**Effect of 24 h olaparib on polar metabolites in drug-naive human Kuramochi ovarian cancer cells**

Olaparib inhibits PARP enzymes, which detect DNA breaks and consume NAD+ to signal repair. Drug-naive Kuramochi ovarian cancer cells were exposed to 320 µM olaparib for 24 hours and compared with untreated cells. Polar metabolites were measured by HILIC liquid chromatography–mass spectrometry.

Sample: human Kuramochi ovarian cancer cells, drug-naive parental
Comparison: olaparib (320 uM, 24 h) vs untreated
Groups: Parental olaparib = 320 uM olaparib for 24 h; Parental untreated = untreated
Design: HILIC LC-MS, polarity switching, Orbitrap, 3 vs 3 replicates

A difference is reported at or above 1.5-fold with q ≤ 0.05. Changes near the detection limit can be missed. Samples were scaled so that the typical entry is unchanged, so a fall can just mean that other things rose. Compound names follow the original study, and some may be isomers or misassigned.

Of 96 compounds compared, 4 were higher and 8 lower in “Parental olaparib” than in “Parental untreated”.

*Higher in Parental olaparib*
Compound	Factor	Same direction in
Cytidine	3.9x	3/3
Xanthine	3.2x	3/3
Glycerol 3-phosphate	2.4x	3/3
Serine	1.7x	3/3

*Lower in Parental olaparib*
Compound	Factor	Same direction in
CAR 5:0	14x	3/3
Cystathionine	4.5x	3/3
CAR 4:0	4.2x	3/3
Carnitine	2.8x	3/3
Pyruvic acid	2.3x	3/3
Aspartic acid	2.1x	3/3
CAR 3:0	1.9x	3/3
Phosphorylcholine	1.8x	3/3

Free carnitine and the short-chain acylcarnitines CAR 3:0, CAR 4:0 and CAR 5:0 all fall with treatment, with CAR 5:0 falling most. This points to altered fatty acid or branched-chain amino acid oxidation. Cytidine and xanthine rise. The dose is far above clinical exposure.